**CHLRE_03g205550v5, Uncharacterized protein, Chlamydomonas reinhardtii**

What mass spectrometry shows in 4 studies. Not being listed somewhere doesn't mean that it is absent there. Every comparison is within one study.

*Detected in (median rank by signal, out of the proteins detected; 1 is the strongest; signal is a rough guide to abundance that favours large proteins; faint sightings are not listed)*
* cultured cells	#4000 of 9200 (2 studies, 3500 to 4600)

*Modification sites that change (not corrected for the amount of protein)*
* S699 phosphorylation (CHLRE_03g205550v5): high light for 24 h vs normal light — Chlamydomonas reinhardtii cells grown photoautotrophically in TP medium (strains CC-124, CC-125 and CC-4375 IFT46::YFP) — 2.2× lower (n=12)
* S699 phosphorylation (CHLRE_03g205550v5): PetD ΔN vs wild type — Chlamydomonas reinhardtii cells — quantified only in PetD ΔN (n=4)